Trypanosoma cruzi Plasma membrane ATPase (C4B63_116g4) [A0A2V2UQE4]

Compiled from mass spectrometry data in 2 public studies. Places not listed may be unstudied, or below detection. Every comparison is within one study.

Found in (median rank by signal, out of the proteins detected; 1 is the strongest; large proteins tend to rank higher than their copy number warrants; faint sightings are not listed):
- trypomastigotes — #200 of 2300 (1 study)
- cultured cells — #1900 of 3200 (1 study)

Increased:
- metacyclic trypomastigotes vs epimastigotes, in Trypanosoma cruzi Sylvio X10 metacyclic trypomastigotes purified from culture vs Trypanosoma cruzi Sylvio X10 epimastigotes from axenic culture: 3.5x (n=4)

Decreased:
- cell-derived trypomastigotes vs epimastigotes, in Trypanosoma cruzi Sylvio X10 cell culture-derived trypomastigotes from infected H9-C2 cardiomyocyte cultures vs Trypanosoma cruzi Sylvio X10 epimastigotes from axenic culture: 2.1x (n=4)